Title: Proteins in the colon of mice with DSS-induced chronic colitis after vehicle gavage (rows 1–390 of 2730)

Male C57BL/6J mice were given three cycles of dextran sulfate sodium (DSS) in their drinking water, each a week of DSS followed by two weeks of plain water, which models the relapsing, chronic inflammation of ulcerative colitis. The mice then received the vehicle used for capsaicin (Tween 80, ethanol and saline) by oral gavage for five days before the whole colon was collected and lysed. These animals are the untreated control in a study of how capsaicin, the pungent compound of chili peppers, might provoke colitis flares.

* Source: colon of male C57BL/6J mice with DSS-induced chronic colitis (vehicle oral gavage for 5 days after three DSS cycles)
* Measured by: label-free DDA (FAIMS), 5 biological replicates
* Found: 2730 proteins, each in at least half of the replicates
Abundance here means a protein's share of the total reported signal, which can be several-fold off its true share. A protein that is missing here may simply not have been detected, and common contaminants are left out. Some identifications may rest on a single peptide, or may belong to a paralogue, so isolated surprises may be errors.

gene_name	protein_name	abundance (ppm)
Actb	Actin, cytoplasmic 1	78000
Ca1	Carbonic anhydrase 1	27000
Acta2	Actin, aortic smooth muscle	27000
Flna	Filamin-A	24000
Alb	Albumin	19000
Tpm2	Tropomyosin beta chain	15000
Tagln	Transgelin	13000
Krt19	Keratin, type I cytoskeletal 19	10000
Krt8	Keratin, type II cytoskeletal 8	10000
Hsp90ab1	Heat shock protein HSP 90-beta	10000
Hspa8	Heat shock cognate 71 kDa protein	10000
Hba	Hemoglobin subunit alpha	9600
Gapdh	Glyceraldehyde-3-phosphate dehydrogenase	9400
Eef1a1	Elongation factor 1-alpha 1	9100
Hbb-b1	Hemoglobin subunit beta-1	9000
Vim	Vimentin	8500
Prdx1	Peroxiredoxin-1	7800
Hspa5	Endoplasmic reticulum chaperone BiP	7000
Tuba1c	Tubulin alpha-1C chain	7000
Ppia	Peptidyl-prolyl cis-trans isomerase A	6600
Pdia3	Protein disulfide-isomerase A3	6300
Hsp90b1	Endoplasmin	6100
Cnn1	Calponin-1	6000
Ywhaz	14-3-3 protein zeta/delta	6000
Atp5f1a	ATP synthase F(1) complex subunit alpha, mitochondrial	5600
Eef2	Elongation factor 2	5500
Atp5f1b	ATP synthase F(1) complex catalytic subunit beta, mitochondrial	5500
P4hb	Protein disulfide-isomerase	5200
Agr2	Anterior gradient protein 2 homolog	4900
Ldha	L-lactate dehydrogenase A chain	4800
Actn4	Alpha-actinin-4	4700
Eno1	Alpha-enolase	4700
Pkm	Pyruvate kinase PKM	4700
Vcl	Vinculin	4500
Tpm1	Tropomyosin alpha-1 chain	4400
Atp1a1	Sodium/potassium-transporting ATPase subunit alpha-1	4400
Calr	Calreticulin	4400
Hnrnpa2b1	Heterogeneous nuclear ribonucleoproteins A2/B1	4400
Mylk	Myosin light chain kinase, smooth muscle	4300
Tkt	Transketolase	4200
Tln1	Talin-1	3800
Hspd1	60 kDa heat shock protein, mitochondrial	3800
Ckb	Creatine kinase B-type	3800
Aldoa	Fructose-bisphosphate aldolase A	3700
Anxa2	Annexin A2	3500
Tubb4b	Tubulin beta-4B chain	3400
Slc25a5	ADP/ATP translocase 2	3400
Sptan1	Spectrin alpha chain, non-erythrocytic 1	3200
Cyp2c55	Cytochrome P450 2C55	3200
Aco2	Aconitate hydratase, mitochondrial	3200
Pzp	Pregnancy zone protein	3100
Aldh1b1	Aldehyde dehydrogenase X, mitochondrial	3100
Pfn1	Profilin-1	3100
Tf	Serotransferrin	3100
Mdh2	Malate dehydrogenase, mitochondrial	3000
Lmna	Prelamin-A/C	3000
Csrp1	Cysteine and glycine-rich protein 1	2800
Txn	Thioredoxin	2700
Anxa6	Annexin A6	2600
Prdx6	Peroxiredoxin-6	2500
Dstn	Destrin	2400
Hmgcs2	Hydroxymethylglutaryl-CoA synthase, mitochondrial	2300
Mri1	Methylthioribose-1-phosphate isomerase	2300
Gfpt1	Glutamine--fructose-6-phosphate aminotransferase [isomerizing] 1	2300
Flnb	Filamin-B	2200
Muc2	Mucin-2	2200
Lgals4	Galectin-4	2100
Actn1	Alpha-actinin-1	2100
Anxa5	Annexin A5	2100
Wdr1	WD repeat-containing protein 1	2100
Fasn	Fatty acid synthase	2100
Rps3	Small ribosomal subunit protein uS3	2100
Dync1h1	Cytoplasmic dynein 1 heavy chain 1	2100
Rab1a	Ras-related protein Rab-1A	2100
Mdh1	Malate dehydrogenase, cytoplasmic	2100
Sod1	Superoxide dismutase [Cu-Zn]	2100
Taldo1	Transaldolase	2100
Cmpk1	UMP-CMP kinase	2000
Cs	Citrate synthase, mitochondrial	1900
Gstp1	Glutathione S-transferase P 1	1900
Rrbp1	Ribosome-binding protein 1	1900
Pgd	6-phosphogluconate dehydrogenase, decarboxylating	1900
Pgk1	Phosphoglycerate kinase 1	1900
Ca2	Carbonic anhydrase 2	1800
S100a6	Protein S100-A6	1800
Nme1	Nucleoside diphosphate kinase A	1800
Hspa9	Stress-70 protein, mitochondrial	1800
Gstm1	Glutathione S-transferase Mu 1	1800
Sptbn1	Spectrin beta chain, non-erythrocytic 1	1800
Selenbp1	Methanethiol oxidase	1700
Hsp90aa1	Heat shock protein HSP 90-alpha	1700
Aldh2	Aldehyde dehydrogenase, mitochondrial	1600
Cltc	Clathrin heavy chain 1	1600
Serpinb6	Serpin B6	1600
Msn	Moesin	1600
Psap	Prosaposin	1500
Calm2	Calmodulin-2	1500
Des	Desmin	1500
Gmds	GDP-mannose 4,6 dehydratase	1500
Anxa4	Annexin A4	1500
Flnc	Filamin-C	1500
Tpi1	Triosephosphate isomerase	1500
Ckmt1	Creatine kinase U-type, mitochondrial	1500
Glud1	Glutamate dehydrogenase 1, mitochondrial	1500
Ahcy	Adenosylhomocysteinase	1500
Pdia4	Protein disulfide-isomerase A4	1500
Idh1	Isocitrate dehydrogenase [NADP] cytoplasmic	1400
Eif4a1	Eukaryotic initiation factor 4A-I	1400
Cycs	Cytochrome c, somatic	1400
Rps3a	Small ribosomal subunit protein eS1	1400
Etfa	Electron transfer flavoprotein subunit alpha, mitochondrial	1400
Pls1	Plastin-1	1400
Ywhaq	14-3-3 protein theta	1400
Idh2	Isocitrate dehydrogenase [NADP], mitochondrial	1400
Rps18	Small ribosomal subunit protein uS13	1300
Pabpc1	Polyadenylate-binding protein 1	1300
Copa	Coatomer subunit alpha	1300
Gsto1	Glutathione S-transferase omega-1	1300
Uba52	Ubiquitin-ribosomal protein eL40 fusion protein	1300
Myh11	Myosin-11	1300
Eef1g	Elongation factor 1-gamma	1300
Hnrnpa3	Heterogeneous nuclear ribonucleoprotein A3	1200
Tagln2	Transgelin-2	1200
Ywhae	14-3-3 protein epsilon	1200
Gdi2	Rab GDP dissociation inhibitor beta	1200
Rpl6	Large ribosomal subunit protein eL6	1200
Rpl7	Large ribosomal subunit protein uL30	1200
Vcp	Transitional endoplasmic reticulum ATPase	1200
Rps4x	Small ribosomal subunit protein eS4	1200
Prdx2	Peroxiredoxin-2	1200
Snd1	Staphylococcal nuclease domain-containing protein 1	1200
Uba1	Ubiquitin-like modifier-activating enzyme 1	1200
Ppib	Peptidyl-prolyl cis-trans isomerase B	1200
Serpinb1a	Leukocyte elastase inhibitor A	1200
Gns	N-acetylglucosamine-6-sulfatase	1200
Ncl	Nucleolin	1100
Evpl	Envoplakin	1100
Lgals3	Galectin-3	1100
Serpina1a	Alpha-1-antitrypsin 1-1	1100
Pgm5	Phosphoglucomutase-like protein 5	1100
Sqor	Sulfide:quinone oxidoreductase, mitochondrial	1100
Rpl18	Large ribosomal subunit protein eL18	1100
Etfb	Electron transfer flavoprotein subunit beta	1100
Sdha	Succinate dehydrogenase [ubiquinone] flavoprotein subunit, mitochondrial	1100
Ctnna1	Catenin alpha-1	1100
Rps25	Small ribosomal subunit protein eS25	1100
Mvp	Major vault protein	1100
Aldh1a1	Aldehyde dehydrogenase 1A1	1100
Eif5a	Eukaryotic translation initiation factor 5A-1	1100
Dpysl2	Dihydropyrimidinase-related protein 2	1100
Rps9	Small ribosomal subunit protein uS4	1000
Lman2	Vesicular integral-membrane protein VIP36	1000
Atp2a2	Sarcoplasmic/endoplasmic reticulum calcium ATPase 2	1000
Arf3	ADP-ribosylation factor 3	1000
Ugdh	UDP-glucose 6-dehydrogenase	1000
Got2	Aspartate aminotransferase, mitochondrial	1000
Txndc5	Thioredoxin domain-containing protein 5	1000
Pygb	Glycogen phosphorylase, brain form	1000
Iqgap1	Ras GTPase-activating-like protein IQGAP1	1000
Anxa1	Annexin A1	1000
Rps19	Small ribosomal subunit protein eS19	990
Hspb1	Heat shock protein beta-1	990
Ogdh	2-oxoglutarate dehydrogenase complex component E1	990
Cbr1	Carbonyl reductase [NADPH] 1	980
Prep	Prolyl endopeptidase	970
Acly	ATP-citrate synthase	970
Aoc3	Amine oxidase [copper-containing] 3	970
Npm1	Nucleophosmin	960
Adh1	Alcohol dehydrogenase 1	960
Cct6a	T-complex protein 1 subunit zeta	960
Cavin1	Caveolae-associated protein 1	950
Rack1	Small ribosomal subunit protein RACK1	950
Psma7	Proteasome subunit alpha type-7	940
Uqcrc2	Cytochrome b-c1 complex subunit 2, mitochondrial	940
Rpl4	Large ribosomal subunit protein uL4	930
S100a10	Protein S100-A10	930
Gpi	Glucose-6-phosphate isomerase	920
Hk1	Hexokinase-1	920
Itgb1	Integrin beta-1	920
Got1	Aspartate aminotransferase, cytoplasmic	920
Cct8	T-complex protein 1 subunit theta	910
Vil1	Villin-1	910
Hpx	Hemopexin	900
Cpt1a	Carnitine O-palmitoyltransferase 1, liver isoform	900
Rpl7a	Large ribosomal subunit protein eL8	900
Stip1	Stress-induced-phosphoprotein 1	900
Pgam1	Phosphoglycerate mutase 1	890
Psme1	Proteasome activator complex subunit 1	880
Lpp	Lipoma-preferred partner homolog	880
Sspn	Sarcospan	880
Cdh17	Cadherin-17	880
Rpsa	Small ribosomal subunit protein uS2	870
Hnrnpk	Heterogeneous nuclear ribonucleoprotein K	870
St13	Hsc70-interacting protein	860
Fhl1	Four and a half LIM domains protein 1	860
Hspe1	10 kDa heat shock protein, mitochondrial	860
Tufm	Elongation factor Tu, mitochondrial	850
Eif4g2	Eukaryotic translation initiation factor 4 gamma 2	850
Capza2	F-actin-capping protein subunit alpha-2	850
Anxa11	Annexin A11	850
Suclg2	Succinate--CoA ligase [GDP-forming] subunit beta, mitochondrial	840
Plec	Plectin	840
Pgm1	Phosphoglucomutase-1	840
Hspa1a	Heat shock 70 kDa protein 1A	840
Iqgap2	Ras GTPase-activating-like protein IQGAP2	840
Rpl13	Large ribosomal subunit protein eL13	830
Arpc4	Actin-related protein 2/3 complex subunit 4	830
Rps20	Small ribosomal subunit protein uS10	820
Akr1b1	Aldo-keto reductase family 1 member B1	820
Actr3	Actin-related protein 3	820
Rps15a	Small ribosomal subunit protein uS8	820
Atp5po	ATP synthase peripheral stalk subunit OSCP, mitochondrial	810
Copb1	Coatomer subunit beta	810
Ass1	Argininosuccinate synthase	810
Pdxdc1	Pyridoxal-dependent decarboxylase domain-containing protein 1	810
Bcat2	Branched-chain-amino-acid aminotransferase, mitochondrial	800
Eef1d	Elongation factor 1-delta	800
Cfl1	Cofilin-1	790
Acsf2	Medium-chain acyl-CoA ligase ACSF2, mitochondrial	790
Rpl3	Large ribosomal subunit protein uL3	780
Rpl27	Large ribosomal subunit protein eL27	780
Klc4	Kinesin light chain 4	770
Pdlim1	PDZ and LIM domain protein 1	770
Ctsc	Dipeptidyl peptidase 1	770
Ddx5	Probable ATP-dependent RNA helicase DDX5	770
Krt20	Keratin, type I cytoskeletal 20	770
Acads	Short-chain specific acyl-CoA dehydrogenase, mitochondrial	760
Hadha	Trifunctional enzyme subunit alpha, mitochondrial	760
Eprs1	Bifunctional glutamate/proline--tRNA ligase	760
Papss2	Bifunctional 3'-phosphoadenosine 5'-phosphosulfate synthase 2	760
Arpc1b	Actin-related protein 2/3 complex subunit 1B	750
Rps7	Small ribosomal subunit protein eS7	750
Arpc2	Actin-related protein 2/3 complex subunit 2	750
Copg1	Coatomer subunit gamma-1	750
Hmgb1	High mobility group protein B1	740
Rab11b	Ras-related protein Rab-11B	730
Ugt1a7	UDP-glucuronosyltransferase 1A7	720
Akr1c13	Aldo-keto reductase family 1 member C13	720
Rplp2	Large ribosomal subunit protein P2	720
Golm1	Golgi membrane protein 1	720
Ces1d	Carboxylesterase 1D	710
Hspg2	Basement membrane-specific heparan sulfate proteoglycan core protein	710
Ezr	Ezrin	700
Psmd14	26S proteasome non-ATPase regulatory subunit 14	700
Gnb1	Guanine nucleotide-binding protein G(I)/G(S)/G(T) subunit beta-1	700
Hadh	Hydroxyacyl-coenzyme A dehydrogenase, mitochondrial	700
Lcp1	Plastin-2	690
Cbr4	3-oxoacyl-[acyl-carrier-protein] reductase	690
Coro1c	Coronin-1C	690
Lgals1	Galectin-1	690
P01864	Ig gamma-2A chain C region secreted form	690
Hspa4	Heat shock 70 kDa protein 4	680
Cndp2	Cytosolic non-specific dipeptidase	680
Rpn1	Dolichyl-diphosphooligosaccharide--protein glycosyltransferase subunit 1	680
Ganab	Neutral alpha-glucosidase AB	670
Rpl27a	Large ribosomal subunit protein uL15	670
Ces1	Liver carboxylesterase 1	670
Glod4	Glyoxalase domain-containing protein 4	660
Lta4h	Leukotriene A-4 hydrolase	660
Acaa2	3-ketoacyl-CoA thiolase, mitochondrial	660
Mrps18a	Large ribosomal subunit protein mL66	660
Fabp4	Fatty acid-binding protein, adipocyte	660
Acadvl	Very long-chain specific acyl-CoA dehydrogenase, mitochondrial	660
Clic1	Chloride intracellular channel protein 1	660
Apoa1	Apolipoprotein A-I	650
Ap1m2	AP-1 complex subunit mu-2	650
C3	Complement C3	650
Rps2	Small ribosomal subunit protein uS5	650
Vars1	Valine--tRNA ligase	650
Hnrnpu	Heterogeneous nuclear ribonucleoprotein U	650
Hdlbp	Vigilin	650
Hyou1	Hypoxia up-regulated protein 1	640
Ehd2	EH domain-containing protein 2	640
Cth	Cystathionine gamma-lyase	640
Ppp2r1a	Serine/threonine-protein phosphatase 2A 65 kDa regulatory subunit A alpha isoform	640
Rpl17	Large ribosomal subunit protein uL22	640
Ak2	Adenylate kinase 2, mitochondrial	630
Ppa1	Inorganic pyrophosphatase	630
Cyb5r3	NADH-cytochrome b5 reductase 3	630
Pdia6	Protein disulfide-isomerase A6	630
Rpl10a	Large ribosomal subunit protein uL1	630
Gsdmc2	Gasdermin-C2	620
Atp1b1	Sodium/potassium-transporting ATPase subunit beta-1	620
Sec31a	Protein transport protein Sec31A	620
Sucla2	Succinate--CoA ligase [ADP-forming] subunit beta, mitochondrial	620
Nucb1	Nucleobindin-1	610
Ywhab	14-3-3 protein beta/alpha	610
Lmnb1	Lamin-B1	610
Maoa	Amine oxidase [flavin-containing] A	610
Fh	Fumarate hydratase, mitochondrial	610
Rtn4	Reticulon-4	610
Arf4	ADP-ribosylation factor 4	600
Ddx39b	Spliceosome RNA helicase Ddx39b	600
Rpl8	Large ribosomal subunit protein uL2	600
Acadm	Medium-chain specific acyl-CoA dehydrogenase, mitochondrial	600
Mthfd1	C-1-tetrahydrofolate synthase, cytoplasmic	600
Oat	Ornithine aminotransferase, mitochondrial	590
Sri	Sorcin	590
Ugp2	UTP--glucose-1-phosphate uridylyltransferase	590
Canx	Calnexin	590
Gnai2	Guanine nucleotide-binding protein G(i) subunit alpha-2	580
H2-D1	H-2 class I histocompatibility antigen, D-B alpha chain	580
Atp5f1c	ATP synthase F(1) complex subunit gamma, mitochondrial	570
Lum	Lumican	570
Gne	Bifunctional UDP-N-acetylglucosamine 2-epimerase/N-acetylmannosamine kinase	570
Cct7	T-complex protein 1 subunit eta	560
Tst	Thiosulfate sulfurtransferase	560
Hadhb	Trifunctional enzyme subunit beta, mitochondrial	560
Ptbp1	Polypyrimidine tract-binding protein 1	560
Itga5	Integrin alpha-5	560
Eif4g1	Eukaryotic translation initiation factor 4 gamma 1	560
Cct5	T-complex protein 1 subunit epsilon	550
Idh3a	Isocitrate dehydrogenase [NAD] subunit alpha, mitochondrial	550
Stat1	Signal transducer and activator of transcription 1	550
H4c1	Histone H4	550
Krt18	Keratin, type I cytoskeletal 18	550
Capzb	F-actin-capping protein subunit beta	550
Park7	Parkinson disease protein 7 homolog	550
Ap1b1	AP-1 complex subunit beta-1	550
Pa2g4	Proliferation-associated protein 2G4	550
Fkbp4	Peptidyl-prolyl cis-trans isomerase FKBP4	550
Rap1a	Ras-related protein Rap-1A	540
Rnf213	E3 ubiquitin-protein ligase RNF213	540
Coro1b	Coronin-1B	540
Cct3	T-complex protein 1 subunit gamma	540
Rps16	Small ribosomal subunit protein uS9	530
Hnrnpm	Heterogeneous nuclear ribonucleoprotein M	530
Prdx5	Peroxiredoxin-5, mitochondrial	530
Clca1	Calcium-activated chloride channel regulator 1	530
Arhgdia	Rho GDP-dissociation inhibitor 1	530
Pdhb	Pyruvate dehydrogenase E1 component subunit beta, mitochondrial	530
Cox4i1	Cytochrome c oxidase subunit 4 isoform 1, mitochondrial	530
Tmed10	Transmembrane emp24 domain-containing protein 10	520
Cap1	Adenylyl cyclase-associated protein 1	520
Cpq	Carboxypeptidase Q	520
Ran	GTP-binding nuclear protein Ran	520
Rtcb	RNA-splicing ligase RtcB homolog	520
Tcp1	T-complex protein 1 subunit alpha	520
Igkc	Immunoglobulin kappa constant	520
Cav1	Caveolin-1	520
Rpl34	Large ribosomal subunit protein eL34	510
Rtn3	Reticulon-3	510
Eif4b	Eukaryotic translation initiation factor 4B	510
Psma1	Proteasome subunit alpha type-1	510
Acadl	Long-chain specific acyl-CoA dehydrogenase, mitochondrial	510
Kpnb1	Importin subunit beta-1	500
Eif3a	Eukaryotic translation initiation factor 3 subunit A	500
Pdcd6ip	Programmed cell death 6-interacting protein	500
Ethe1	Persulfide dioxygenase ETHE1, mitochondrial	500
Hp	Haptoglobin	500
Acat1	Acetyl-CoA acetyltransferase, mitochondrial	500
Uggt1	UDP-glucose:glycoprotein glucosyltransferase 1	490
Fermt2	Fermitin family homolog 2	490
Fam3d	Protein FAM3D	490
Atp5pb	ATP synthase peripheral stalk subunit b, mitochondrial	490
Coro1a	Coronin-1A	480
Vdac2	Non-selective voltage-gated ion channel VDAC2	480
Palld	Palladin	480
Pdlim3	PDZ and LIM domain protein 3	470
Cct2	T-complex protein 1 subunit beta	470
Rbbp7	Histone-binding protein RBBP7	470
Cyb5a	Cytochrome b5	470
Rars1	Arginine--tRNA ligase, cytoplasmic	470
Psma3	Proteasome subunit alpha type-3	470
Rpl15	Large ribosomal subunit protein eL15	470
Myl6	Myosin light polypeptide 6	470
Cct4	T-complex protein 1 subunit delta	470
Dnm2	Dynamin-2	460
Psma6	Proteasome subunit alpha type-6	460
Niban1	Protein Niban 1	460
Rps11	Small ribosomal subunit protein uS17	460
Eif3l	Eukaryotic translation initiation factor 3 subunit L	460
Ywhah	14-3-3 protein eta	460
Hnrnpc	Heterogeneous nuclear ribonucleoproteins C1/C2	460
Cox6c	Cytochrome c oxidase subunit 6C	450
Ctnnb1	Catenin beta-1	450
Set	Protein SET	450
Hmgb2	High mobility group protein B2	450
Tpm4	Tropomyosin alpha-4 chain	450
B4galnt2	Beta-1,4 N-acetylgalactosaminyltransferase 2	450
Dld	Dihydrolipoyl dehydrogenase, mitochondrial	450
Npepps	Puromycin-sensitive aminopeptidase	440
Sdhb	Succinate dehydrogenase [ubiquinone] iron-sulfur subunit, mitochondrial	440
Atp5f1d	ATP synthase F(1) complex subunit delta, mitochondrial	440
Qars1	Glutamine--tRNA ligase	440
Serpina3k	Serine protease inhibitor A3K	440
Ifit1	Antiviral innate immune response effector IFIT1	440
Rps13	Small ribosomal subunit protein uS15	440
Capn2	Calpain-2 catalytic subunit	430
Ckm	Creatine kinase M-type	430

Values are each protein's percentage share of the sample's summed intensity, not absolute amounts. Smooth muscle proteins (smooth muscle actin, transgelin, calponin-1, myosin light chain kinase, tropomyosins) rank near the top, as expected when the whole colonic wall, including the muscularis, is lysed. Epithelial markers are also prominent: carbonic anhydrase 1, typical of colonocytes, keratins 8 and 19, and the goblet-cell protein AGR2. Hemoglobin and albumin come from blood retained in the tissue.